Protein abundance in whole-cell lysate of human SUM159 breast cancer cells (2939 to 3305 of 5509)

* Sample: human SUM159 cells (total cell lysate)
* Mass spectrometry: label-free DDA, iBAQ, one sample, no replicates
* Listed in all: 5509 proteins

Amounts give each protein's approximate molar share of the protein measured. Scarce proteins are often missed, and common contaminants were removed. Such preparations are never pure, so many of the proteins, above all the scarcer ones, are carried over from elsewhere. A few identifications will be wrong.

2939. BRD2 [P25440]; 18 ppm, known location: nucleus and chromosome
2940. NUDCD3 [Q8IVD9]; 18 ppm
2941. PLEK2 [Q9NYT0]; 18 ppm, known location: cell projection and lamellipodium membrane
2942. UBE2O [Q9C0C9]; 18 ppm, known location: cytoplasm and nucleus
2943. SH3PXD2B [A1X283]; 18 ppm, known location: cytoplasm and cell projection
2944. ARL3 [P36405]; 18 ppm, known location: Golgi and cytoplasm
2945. FAM241A [Q8N8J7]; 18 ppm, known location: membrane
2946. CEBPB [P17676]; 18 ppm, known location: nucleus and cytoplasm
2947. NFYC [Q13952]; 18 ppm, known location: nucleus
2948. MNAT1 [P51948]; 18 ppm, known location: nucleus
2949. DBR1 [Q9UK59]; 18 ppm, known location: nucleus
2950. BICD2 [Q8TD16]; 18 ppm, known location: Golgi and cytoplasm
2951. RAB27B [O00194]; 18 ppm, known location: membrane and late endosome
2952. SNX27 [Q96L92]; 18 ppm, known location: early endosome membrane and cytoplasm
2953. PDZD11 [Q5EBL8]; 18 ppm, known location: secreted and cytoplasm
2954. WDR46 [O15213]; 18 ppm, known location: nucleus and nucleolus
2955. CNOT2 [Q9NZN8]; 17 ppm, known location: cytoplasm and nucleus
2956. OSBPL9 [Q96SU4]; 17 ppm, known location: late endosome membrane and Golgi
2957. TNPO3 [Q9Y5L0]; 17 ppm, known location: nucleus and cytoplasm
2958. ASCC2 [Q9H1I8]; 17 ppm, known location: nucleus
2959. DAGLB [Q8NCG7]; 17 ppm, known location: cell membrane
2960. LPCAT3 [Q6P1A2]; 17 ppm, known location: endoplasmic reticulum
2961. GATD1 [Q8NB37]; 17 ppm, known location: secreted and early endosome
2962. NDUFS4 [O43181]; 17 ppm, known location: mitochondrion
2963. MGME1 [Q9BQP7]; 17 ppm, known location: mitochondrion
2964. TOM1L1 [O75674]; 17 ppm, known location: Golgi and endosome membrane
2965. RIOK1 [Q9BRS2]; 17 ppm, known location: cytoplasm and cytosol
2966. CD55 [P08174]; 17 ppm, known location: cell membrane and secreted
2967. TRIP10 [Q15642]; 17 ppm, known location: cytoplasm and cytoskeleton
2968. NELFE [P18615]; 17 ppm, known location: nucleus and chromosome
2969. ABLIM3 [O94929]; 17 ppm, known location: cytoplasm
2970. CTR9 [Q6PD62]; 17 ppm, known location: nucleus
2971. CDK5 [Q00535]; 17 ppm, known location: cytoplasm and nucleus
2972. BCAR1 [P56945]; 17 ppm, known location: cell junction and focal adhesion
2973. FLYWCH2 [Q96CP2]; 17 ppm
2974. PLOD2 [O00469]; 17 ppm, known location: rough endoplasmic reticulum membrane
2975. DPP9 [Q86TI2]; 17 ppm, known location: cytoplasm and cytosol
2976. SNX8 [Q9Y5X2]; 17 ppm, known location: early endosome membrane
2977. ODAD3 [A5D8V7]; 17 ppm, known location: cytoplasm and cytoskeleton
2978. COMMD8 [Q9NX08]; 17 ppm, known location: cytoplasm and nucleus
2979. INTS14 [Q96SY0]; 17 ppm, known location: nucleus
2980. CNN3 [Q15417]; 17 ppm
2981. CRNKL1 [Q9BZJ0]; 17 ppm, known location: nucleus
2982. POLR2C [P19387]; 17 ppm, known location: nucleus
2983. POLR3C [Q9BUI4]; 17 ppm, known location: nucleus
2984. UBA3 [Q8TBC4]; 17 ppm
2985. ITGAV [P06756]; 17 ppm, known location: cell membrane and cell junction
2986. CCDC51 [Q96ER9]; 17 ppm, known location: mitochondrion
2987. BLOC1S2 [Q6QNY1]; 17 ppm, known location: cytoplasm and cytoskeleton
2988. PLCB3 [Q01970]; 17 ppm, known location: cytoplasm and membrane
2989. CLIP1 [P30622]; 17 ppm, known location: cytoplasm and cytoskeleton
2990. CDC42EP4 [Q9H3Q1]; 17 ppm, known location: endomembrane system and cytoplasm
2991. NSRP1 [Q9H0G5]; 17 ppm, known location: nucleus
2992. CUEDC2 [Q9H467]; 17 ppm, known location: cytoplasm and nucleus
2993. DDX55 [Q8NHQ9]; 17 ppm, known location: nucleus and nucleoplasm
2994. COPG2 [Q9UBF2]; 17 ppm, known location: cytoplasm and cytosol
2995. PTBP3 [O95758]; 17 ppm
2996. POLR1B [Q9H9Y6]; 17 ppm, known location: nucleus and nucleolus
2997. GNL1 [P36915]; 17 ppm
2998. MTPAP [Q9NVV4]; 17 ppm, known location: cytoplasm and mitochondrion
2999. ASF1B/ASF1A [Q9NVP2]; 17 ppm, known location: nucleus and cytoplasm
3000. ALKBH5 [Q6P6C2]; 17 ppm, known location: nucleus
3001. DPH5 [Q9H2P9]; 17 ppm
3002. AGPAT4 [Q9NRZ5]; 17 ppm, known location: endoplasmic reticulum
3003. WDFY1 [Q8IWB7]; 17 ppm, known location: early endosome
3004. SUPT6H [Q7KZ85]; 17 ppm, known location: nucleus
3005. LIG1 [P18858]; 17 ppm, known location: nucleus
3006. TRMT11 [Q7Z4G4]; 16 ppm, known location: cytoplasm
3007. HOMER1 [Q86YM7]; 16 ppm, known location: cytoplasm and postsynaptic density
3008. FAM177A1 [Q8N128]; 16 ppm
3009. GATAD2A [Q86YP4]; 16 ppm, known location: nucleus and chromosome
3010. ANLN [Q9NQW6]; 16 ppm, known location: nucleus and cytoplasm
3011. LSG1 [Q9H089]; 16 ppm, known location: cytoplasm and endoplasmic reticulum
3012. ZC3HC1 [Q86WB0]; 16 ppm, known location: nucleus
3013. LYPLAL1 [Q5VWZ2]; 16 ppm, known location: cytoplasm and cytosol
3014. PSMC3IP [Q9P2W1]; 16 ppm, known location: nucleus
3015. CDKN2C [P42773]; 16 ppm
3016. CENPH [Q9H3R5]; 16 ppm, known location: nucleus and chromosome
3017. PNKD [Q8N490]; 16 ppm, known location: cell membrane and mitochondrion
3018. LARS2 [Q15031]; 16 ppm, known location: mitochondrion
3019. LIG3 [P49916]; 16 ppm, known location: mitochondrion and nucleus
3020. VTI1B [Q9UEU0]; 16 ppm, known location: early endosome membrane and late endosome membrane
3021. GTF3C4 [Q9UKN8]; 16 ppm, known location: nucleus
3022. SRFBP1 [Q8NEF9]; 16 ppm, known location: cytoplasm and perinuclear region
3023. NADK2 [Q4G0N4]; 16 ppm, known location: mitochondrion
3024. SAAL1 [Q96ER3]; 16 ppm, known location: nucleus
3025. TKFC [Q3LXA3]; 16 ppm
3026. GINS4 [Q9BRT9]; 16 ppm, known location: nucleus and chromosome
3027. RNF114 [Q9Y508]; 16 ppm, known location: cytoplasm and nucleus
3028. UBAC2 [Q8NBM4]; 16 ppm, known location: endoplasmic reticulum
3029. NUB1 [Q9Y5A7]; 16 ppm, known location: nucleus
3030. DPP7 [Q9UHL4]; 16 ppm, known location: lysosome and cytoplasmic vesicle
3031. DDX20 [Q9UHI6]; 16 ppm, known location: cytoplasm and nucleus
3032. DDI2 [Q5TDH0]; 16 ppm, known location: cytoplasm and cytosol
3033. UTP20 [O75691]; 16 ppm, known location: nucleus and nucleolus
3034. PRKCD [Q05655]; 16 ppm, known location: cytoplasm and perinuclear region
3035. MBOAT7 [Q96N66]; 16 ppm, known location: endoplasmic reticulum
3036. PRKAA1 [Q13131]; 16 ppm, known location: cytoplasm and nucleus
3037. YME1L1 [Q96TA2]; 16 ppm, known location: mitochondrion
3038. ZMAT2 [Q96NC0]; 16 ppm, known location: nucleus
3039. TNFAIP2 [Q03169]; 16 ppm
3040. RBMS2 [Q15434]; 16 ppm, known location: nucleus
3041. PCCB [P05166]; 16 ppm, known location: mitochondrion
3042. RNF20 [Q5VTR2]; 16 ppm, known location: nucleus
3043. POP4 [O95707]; 16 ppm, known location: nucleus and nucleolus
3044. GEMIN2 [O14893]; 16 ppm, known location: nucleus and gem
3045. STX10 [O60499]; 16 ppm, known location: Golgi
3046. SUN1 [O94901]; 16 ppm, known location: nucleus
3047. SYVN1 [Q86TM6]; 16 ppm, known location: endoplasmic reticulum
3048. FKBP9 [O95302]; 16 ppm, known location: endoplasmic reticulum
3049. MIEN1 [Q9BRT3]; 16 ppm, known location: cytoplasm and cytosol
3050. MTERF3 [Q96E29]; 16 ppm, known location: mitochondrion
3051. MECP2 [P51608]; 16 ppm, known location: nucleus
3052. KNTC1 [P50748]; 16 ppm, known location: cytoplasm and nucleus
3053. PDXDC1 [Q6P996]; 16 ppm
3054. TOP2B [Q02880]; 16 ppm, known location: nucleus and nucleolus
3055. EED [O75530]; 16 ppm, known location: nucleus and chromosome
3056. TRAPPC2L [Q9UL33]; 16 ppm, known location: cytoplasm and perinuclear region
3057. HIRIP3 [Q9BW71]; 16 ppm, known location: nucleus
3058. DUSP12 [Q9UNI6]; 16 ppm, known location: nucleus and cytoplasm
3059. MTA1 [Q13330]; 16 ppm, known location: nucleus and cytoplasm
3060. GBP1 [P32455]; 16 ppm, known location: cytoplasmic vesicle membrane and Golgi
3061. IWS1 [Q96ST2]; 16 ppm, known location: nucleus
3062. CD46 [P15529]; 16 ppm, known location: cytoplasmic vesicle and secretory vesicle
3063. COMMD7 [Q86VX2]; 16 ppm, known location: cytoplasmic vesicle
3064. EXOC4 [Q96A65]; 16 ppm, known location: midbody and midbody ring
3065. GAK [O14976]; 16 ppm, known location: cytoplasm and perinuclear region
3066. PLSCR1 [O15162]; 16 ppm, known location: cell membrane and nucleus
3067. PPM1F [P49593]; 16 ppm
3068. NOA1 [Q8NC60]; 16 ppm, known location: mitochondrion
3069. LAMTOR3 [Q9UHA4]; 16 ppm, known location: late endosome membrane
3070. ADAMTS7 [Q9UKP4]; 15 ppm, known location: secreted and extracellular space
3071. CTCF [P49711]; 15 ppm, known location: nucleus and nucleoplasm
3072. SLC25A19 [Q9HC21]; 15 ppm, known location: mitochondrion
3073. SLC7A1 [P30825]; 15 ppm, known location: cell membrane
3074. SPG21 [Q9NZD8]; 15 ppm, known location: cytoplasm and cytosol
3075. HPF1 [Q9NWY4]; 15 ppm, known location: chromosome and nucleus
3076. TMEM120A [Q9BXJ8]; 15 ppm, known location: cell membrane and nucleus
3077. ORC3 [Q9UBD5]; 15 ppm, known location: nucleus and chromosome
3078. CD2AP [Q9Y5K6]; 15 ppm, known location: cytoplasm and cytoskeleton
3079. STAT6 [P42226]; 15 ppm, known location: cytoplasm and nucleus
3080. BMI1 [P35226]; 15 ppm, known location: nucleus and cytoplasm
3081. GALK2 [Q01415]; 15 ppm
3082. WDHD1 [O75717]; 15 ppm, known location: nucleus and nucleoplasm
3083. TMT1B [Q6UX53]; 15 ppm, known location: endoplasmic reticulum and lipid droplet
3084. WDR6 [Q9NNW5]; 15 ppm, known location: cytoplasm
3085. H1-4 [P10412]; 15 ppm, known location: nucleus and chromosome
3086. UAP1L1 [Q3KQV9]; 15 ppm
3087. MOV10 [Q9HCE1]; 15 ppm, known location: cytoplasm and p-body
3088. CTDSPL2 [Q05D32]; 15 ppm
3089. WASHC5 [Q12768]; 15 ppm, known location: cytoplasm and cytosol
3090. NFU1 [Q9UMS0]; 15 ppm, known location: mitochondrion and cytoplasm
3091. PPP2R5A [Q15172]; 15 ppm, known location: cytoplasm and nucleus
3092. TNC [P24821]; 15 ppm, known location: secreted and extracellular space
3093. SLC25A12 [O75746]; 15 ppm, known location: mitochondrion
3094. HTATSF1 [O43719]; 15 ppm, known location: nucleus and chromosome
3095. POMP [Q9Y244]; 15 ppm, known location: cytoplasm and cytosol
3096. REEP4 [Q9H6H4]; 15 ppm, known location: endoplasmic reticulum
3097. CRIP2 [P52943]; 15 ppm
3098. C12orf57 [Q99622]; 15 ppm, known location: cytoplasm
3099. NFKB2 [Q00653]; 15 ppm, known location: nucleus and cytoplasm
3100. LACTB [P83111]; 15 ppm, known location: mitochondrion
3101. SNX17 [Q15036]; 15 ppm, known location: cytoplasm and early endosome
3102. NUP214 [P35658]; 15 ppm, known location: nucleus and nuclear pore complex
3103. GIGYF2 [Q6Y7W6]; 15 ppm
3104. PPFIBP1 [Q86W92]; 15 ppm, known location: cytoplasm and cell cortex
3105. GTF2B [Q00403]; 15 ppm, known location: nucleus and chromosome
3106. TRAPPC10 [P48553]; 15 ppm, known location: Golgi
3107. DENND4A [Q7Z401]; 15 ppm, known location: nucleus
3108. MAPK8 [P45983]; 15 ppm, known location: cytoplasm and nucleus
3109. SLAIN2 [Q9P270]; 15 ppm, known location: cytoplasm and cytoskeleton
3110. IVNS1ABP [Q9Y6Y0]; 15 ppm, known location: cytoplasm and cytoskeleton
3111. DBT [P11182]; 15 ppm, known location: mitochondrion
3112. THG1L [Q9NWX6]; 15 ppm, known location: cytoplasm and mitochondrion
3113. TRIM47 [Q96LD4]; 15 ppm, known location: cytoplasm and nucleus
3114. TCEAL4 [Q96EI5]; 15 ppm, known location: nucleus
3115. DDX51 [Q8N8A6]; 15 ppm, known location: nucleus and nucleolus
3116. BABAM1 [Q9NWV8]; 15 ppm, known location: cytoplasm and nucleus
3117. TPP1 [O14773]; 15 ppm, known location: lysosome and melanosome
3118. PIPSL [A2A3N6]; 15 ppm, known location: cytoplasm
3119. UBL7 [Q96S82]; 15 ppm
3120. BLM [P54132]; 15 ppm, known location: nucleus
3121. MED20 [Q9H944]; 15 ppm, known location: nucleus
3122. SMAP1 [Q8IYB5]; 15 ppm, known location: cell membrane
3123. CAPN7 [Q9Y6W3]; 15 ppm, known location: nucleus
3124. AAMDC [Q9H7C9]; 15 ppm, known location: cytoplasm
3125. TLCD1 [Q96CP7]; 15 ppm, known location: cell membrane
3126. FECH [P22830]; 15 ppm, known location: mitochondrion
3127. DHPS [P49366]; 15 ppm
3128. COPS7B [Q9H9Q2]; 15 ppm, known location: cytoplasm and nucleus
3129. SNCA/SNCB [P37840]; 15 ppm, known location: cytoplasm and membrane
3130. RFT1 [Q96AA3]; 14 ppm, known location: endoplasmic reticulum
3131. AHCTF1 [Q8WYP5]; 14 ppm, known location: cytoplasm and nucleus
3132. PALLD [Q8WX93]; 14 ppm, known location: cytoplasm and cytoskeleton
3133. ACBD5 [Q5T8D3]; 14 ppm, known location: peroxisome
3134. ACOX1 [Q15067]; 14 ppm, known location: peroxisome
3135. PKN2 [Q16513]; 14 ppm, known location: cytoplasm and nucleus
3136. GOLGA3 [Q08378]; 14 ppm, known location: cytoplasm and Golgi
3137. MARCHF5 [Q9NX47]; 14 ppm, known location: mitochondrion and endoplasmic reticulum
3138. ADAP2 [Q9NPF8]; 14 ppm, known location: cytoplasm and cell membrane
3139. TMEM165 [Q9HC07]; 14 ppm, known location: Golgi
3140. NDE1 [Q9NXR1]; 14 ppm, known location: cytoplasm and cytoskeleton
3141. MMTAG2 [Q9BU76]; 14 ppm
3142. IRF2BP1 [Q8IU81]; 14 ppm, known location: nucleus
3143. WTAP [Q15007]; 14 ppm, known location: nucleus and nucleoplasm
3144. RTN3 [O95197]; 14 ppm, known location: endoplasmic reticulum and Golgi
3145. RUFY1 [Q96T51]; 14 ppm, known location: early endosome membrane
3146. HS1BP3 [Q53T59]; 14 ppm
3147. NR2C2AP [Q86WQ0]; 14 ppm, known location: nucleus
3148. COX7A2L [O14548]; 14 ppm, known location: mitochondrion
3149. LAGE3 [Q14657]; 14 ppm, known location: cytoplasm and nucleus
3150. URB1 [O60287]; 14 ppm, known location: nucleus and nucleolus
3151. WNK1 [Q9H4A3]; 14 ppm, known location: cytoplasm and nucleus
3152. FRA10AC1 [Q70Z53]; 14 ppm, known location: nucleus
3153. LARP7 [Q4G0J3]; 14 ppm, known location: nucleus and nucleoplasm
3154. LEO1 [Q8WVC0]; 14 ppm, known location: nucleus
3155. TELO2 [Q9Y4R8]; 14 ppm, known location: cytoplasm and membrane
3156. CCNK [O75909]; 14 ppm, known location: nucleus
3157. CPT1A [P50416]; 14 ppm, known location: mitochondrion
3158. RBM7 [Q9Y580]; 14 ppm, known location: nucleus and nucleoplasm
3159. MRPL32 [Q9BYC8]; 14 ppm, known location: mitochondrion
3160. ERC1 [Q8IUD2]; 14 ppm, known location: cytoplasm and cytoskeleton
3161. ATXN3 [G3V3A6]; 14 ppm
3162. DNAJC3 [Q13217]; 14 ppm, known location: endoplasmic reticulum
3163. IQGAP2 [Q13576]; 14 ppm
3164. SRA1 [Q9HD15]; 14 ppm, known location: nucleus and cytoplasm
3165. THAP11 [Q96EK4]; 14 ppm, known location: nucleus and cytoplasm
3166. CTU2 [Q2VPK5]; 14 ppm, known location: cytoplasm
3167. POLR2D [O15514]; 14 ppm, known location: nucleus
3168. ATP2B4 [P23634]; 14 ppm, known location: cell membrane and cell projection
3169. TARS2 [Q9BW92]; 14 ppm, known location: mitochondrion
3170. LSM14B [Q9BX40]; 14 ppm, known location: cytoplasm and cytoplasmic ribonucleoprotein granule
3171. HDGFL2 [Q7Z4V5]; 14 ppm, known location: nucleus and cytoplasm
3172. ASPSCR1 [Q9BZE9]; 14 ppm, known location: endomembrane system and endoplasmic reticulum
3173. HMGCL [P35914]; 14 ppm, known location: mitochondrion and peroxisome
3174. FXN [Q16595]; 14 ppm, known location: mitochondrion and cytoplasm
3175. CCDC71 [Q8IV32]; 14 ppm
3176. NDC80 [O14777]; 14 ppm, known location: nucleus and chromosome
3177. RABGGTA [Q92696]; 14 ppm
3178. GJA1 [P17302]; 14 ppm, known location: cell membrane and cell junction
3179. NFKB1 [P19838]; 14 ppm, known location: cytoplasm and nucleus
3180. CHAF1B [Q13112]; 14 ppm, known location: nucleus and cytoplasm
3181. MKRN2 [Q9H000]; 14 ppm, known location: cytoplasm and nucleus
3182. SLC25A4 [P12235]; 14 ppm, known location: mitochondrion and membrane
3183. CHMP4A [E9PQI5]; 14 ppm
3184. RNF40 [O75150]; 14 ppm, known location: nucleus
3185. ORC2 [Q13416]; 14 ppm, known location: nucleus
3186. UBE2Q1 [Q7Z7E8]; 14 ppm, known location: nucleus and cell projection
3187. MTFP1 [Q9UDX5]; 14 ppm, known location: mitochondrion
3188. PARVB [Q9HBI1]; 14 ppm, known location: cell junction and focal adhesion
3189. SIL1 [Q9H173]; 14 ppm, known location: endoplasmic reticulum
3190. TMEM201 [Q5SNT2]; 14 ppm, known location: nucleus and cytoplasm
3191. EPN3 [Q9H201]; 14 ppm, known location: cytoplasm and perinuclear region
3192. ARRB2 [P32121]; 14 ppm, known location: cytoplasm and nucleus
3193. CHTF18 [Q8WVB6]; 14 ppm, known location: nucleus
3194. PHF23 [Q9BUL5]; 14 ppm, known location: nucleus and cytoplasm
3195. CERT1 [Q9Y5P4]; 14 ppm, known location: cytoplasm and Golgi
3196. WASF2 [Q9Y6W5]; 14 ppm, known location: cytoplasm and cytoskeleton
3197. ARFGEF2 [Q9Y6D5]; 14 ppm, known location: cytoplasm and membrane
3198. XRCC1 [P18887]; 14 ppm, known location: nucleus and chromosome
3199. CNOT3 [O75175]; 13 ppm, known location: cytoplasm and nucleus
3200. NUF2 [Q9BZD4]; 13 ppm, known location: nucleus and chromosome
3201. ELP6 [Q0PNE2]; 13 ppm, known location: cytoplasm and nucleus
3202. POLRMT [O00411]; 13 ppm, known location: mitochondrion
3203. ERAP1 [Q9NZ08]; 13 ppm, known location: endoplasmic reticulum
3204. NEK9 [Q8TD19]; 13 ppm, known location: cytoplasm and nucleus
3205. SMAP2 [Q8WU79]; 13 ppm, known location: cytoplasm
3206. DUS2 [Q9NX74]; 13 ppm, known location: cytoplasm and endoplasmic reticulum
3207. BCAP29 [Q9UHQ4]; 13 ppm, known location: endoplasmic reticulum
3208. GSK3A [P49840]; 13 ppm
3209. YTHDC2 [Q9H6S0]; 13 ppm, known location: cytoplasm and perinuclear region
3210. RAB43 [Q86YS6]; 13 ppm, known location: cytoplasmic vesicle and phagosome
3211. VMP1 [Q96GC9]; 13 ppm, known location: endoplasmic reticulum and cell membrane
3212. MOB2 [Q70IA6]; 13 ppm, known location: nucleus and cytoplasm
3213. ATG7 [O95352]; 13 ppm, known location: cytoplasm and preautophagosomal structure
3214. GPAT3 [Q53EU6]; 13 ppm, known location: endoplasmic reticulum
3215. ABHD12 [Q8N2K0]; 13 ppm, known location: endoplasmic reticulum
3216. PPP2R5C [Q13362]; 13 ppm, known location: nucleus and chromosome
3217. HIP1 [O00291]; 13 ppm, known location: cytoplasm and nucleus
3218. RINT1 [Q6NUQ1]; 13 ppm, known location: cytoplasm and endoplasmic reticulum
3219. PEX16 [Q9Y5Y5]; 13 ppm, known location: peroxisome
3220. SNTB1 [Q13884]; 13 ppm, known location: cell membrane and sarcolemma
3221. WASHC4 [Q2M389]; 13 ppm, known location: early endosome
3222. TAF12 [Q16514]; 13 ppm, known location: nucleus
3223. SEC24A [O95486]; 13 ppm, known location: cytoplasmic vesicle and copii-coated vesicle membrane
3224. CORO2A [Q92828]; 13 ppm
3225. CMTR1 [Q8N1G2]; 13 ppm, known location: nucleus
3226. VPS33B [Q9H267]; 13 ppm, known location: late endosome membrane and lysosome
3227. RBMS1 [P29558]; 13 ppm, known location: nucleus
3228. METTL3 [Q86U44]; 13 ppm, known location: nucleus and cytoplasm
3229. METTL16 [Q86W50]; 13 ppm, known location: nucleus and cytoplasm
3230. BRD4 [O60885]; 13 ppm, known location: nucleus and chromosome
3231. SLC30A1 [Q9Y6M5]; 13 ppm, known location: cell membrane and basolateral cell membrane
3232. STIM1 [Q13586]; 13 ppm, known location: cell membrane and endoplasmic reticulum
3233. NUDT15 [Q9NV35]; 13 ppm
3234. TOR1AIP2 [Q8NFQ8]; 13 ppm, known location: endoplasmic reticulum and nucleus
3235. USE1 [Q9NZ43]; 13 ppm, known location: endoplasmic reticulum
3236. SMARCB1 [Q12824]; 13 ppm, known location: nucleus
3237. GPD1L [Q8N335]; 13 ppm, known location: cytoplasm
3238. PHC2 [Q8IXK0]; 13 ppm, known location: nucleus
3239. RPP38 [P78345]; 13 ppm, known location: nucleus and nucleolus
3240. MYO1E [Q12965]; 13 ppm, known location: cytoplasm and cytoskeleton
3241. SAP30BP [Q9UHR5]; 13 ppm, known location: nucleus
3242. ZNG1A/ZNG1B/ZNG1E/… [Q9BRT8]; 13 ppm, known location: nucleus
3243. MED15 [Q96RN5]; 13 ppm, known location: cytoplasm and nucleus
3244. RIOX1 [Q9H6W3]; 13 ppm, known location: nucleus and nucleolus
3245. HDHD2 [Q9H0R4]; 13 ppm
3246. CHMP7 [Q8WUX9]; 13 ppm, known location: cytoplasm and nucleus
3247. SP100 [P23497]; 13 ppm, known location: nucleus and pml body
3248. PCM1 [Q15154]; 13 ppm, known location: cytoplasm and cytoskeleton
3249. USP24 [Q9UPU5]; 13 ppm
3250. CASP4 [P49662]; 13 ppm, known location: cytoplasm and cytosol
3251. UTP25 [Q68CQ4]; 13 ppm, known location: nucleus and nucleolus
3252. CHEK1 [O14757]; 13 ppm, known location: nucleus and chromosome
3253. PRKAG2 [Q9UGJ0]; 13 ppm
3254. DMAC2 [Q9NW81]; 13 ppm, known location: mitochondrion
3255. ENDOG [Q14249]; 13 ppm, known location: mitochondrion
3256. OTUD6B [Q8N6M0]; 13 ppm
3257. DNAJB4 [Q9UDY4]; 13 ppm, known location: cytoplasm and cell membrane
3258. DEGS1 [O15121]; 13 ppm, known location: mitochondrion and endoplasmic reticulum
3259. EIF2D [P41214]; 13 ppm, known location: cytoplasm
3260. ABCF3 [Q9NUQ8]; 13 ppm
3261. SNUPN [O95149]; 13 ppm, known location: nucleus and cytoplasm
3262. MAP1S [Q66K74]; 13 ppm, known location: nucleus and cytoplasm
3263. PDS5B [Q9NTI5]; 13 ppm, known location: nucleus
3264. NCOA5 [Q9HCD5]; 13 ppm, known location: nucleus
3265. SUZ12 [Q15022]; 13 ppm, known location: nucleus
3266. METTL26 [Q96S19]; 13 ppm
3267. TMED3 [Q9Y3Q3]; 13 ppm, known location: endoplasmic reticulum and Golgi
3268. ZMIZ1 [Q9ULJ6]; 13 ppm, known location: nucleus and nucleoplasm
3269. BOLA3 [Q53S33]; 13 ppm, known location: mitochondrion
3270. AMY2B/AMY2A [P19961]; 13 ppm, known location: secreted
3271. RNGTT [O60942]; 13 ppm, known location: nucleus
3272. TSR3 [Q9UJK0]; 13 ppm, known location: cytoplasm
3273. DPF2 [Q92785]; 13 ppm, known location: nucleus and cytoplasm
3274. TTC27 [Q6P3X3]; 13 ppm
3275. PIP4K2A [P48426]; 13 ppm, known location: cell membrane and nucleus
3276. ABCB10 [Q9NRK6]; 13 ppm, known location: mitochondrion
3277. DNASE2 [O00115]; 13 ppm, known location: lysosome
3278. GLTP [Q9NZD2]; 13 ppm, known location: cytoplasm
3279. L2HGDH [Q9H9P8]; 13 ppm, known location: mitochondrion
3280. NT5DC2 [Q9H857]; 13 ppm, known location: cytoplasm
3281. CD180 [Q99467]; 13 ppm, known location: cell membrane
3282. RPP40 [O75818]; 12 ppm, known location: nucleus and nucleolus
3283. MORF4L2 [Q15014]; 12 ppm, known location: nucleus
3284. VPS45 [Q9NRW7]; 12 ppm, known location: Golgi and endosome membrane
3285. FASTKD5 [Q7L8L6]; 12 ppm, known location: mitochondrion
3286. ATP6V0A1 [Q93050]; 12 ppm, known location: cytoplasmic vesicle and clathrin-coated vesicle membrane
3287. MCCC1 [Q96RQ3]; 12 ppm, known location: mitochondrion
3288. DHX37 [Q8IY37]; 12 ppm, known location: nucleus and nucleolus
3289. TBK1 [Q9UHD2]; 12 ppm, known location: cytoplasm
3290. TMEM106B [Q9NUM4]; 12 ppm, known location: late endosome membrane and lysosome
3291. CHML [P26374]; 12 ppm, known location: cytoplasm and cytosol
3292. NT5E [P21589]; 12 ppm, known location: cell membrane
3293. CEP55 [Q53EZ4]; 12 ppm, known location: cytoplasm and cytoskeleton
3294. RILPL1 [Q5EBL4]; 12 ppm, known location: cytoplasm and cytosol
3295. RAB4A [P20338]; 12 ppm, known location: membrane and cytoplasm
3296. INPP1 [P49441]; 12 ppm
3297. THOC1 [Q96FV9]; 12 ppm, known location: nucleus and nucleoplasm
3298. ARFIP1 [P53367]; 12 ppm, known location: Golgi
3299. MAPRE3 [Q9UPY8]; 12 ppm, known location: cytoplasm and cytoskeleton
3300. GPHN [Q9NQX3]; 12 ppm, known location: postsynaptic cell membrane and cell membrane
3301. DCTN4 [Q9UJW0]; 12 ppm, known location: cytoplasm and cytoskeleton
3302. BOD1L1 [Q8NFC6]; 12 ppm, known location: chromosome
3303. WLS [Q5T9L3]; 12 ppm, known location: Golgi and cytoplasmic vesicle membrane
3304. ABCB7 [O75027]; 12 ppm, known location: mitochondrion
3305. ADNP [Q9H2P0]; 12 ppm, known location: nucleus and chromosome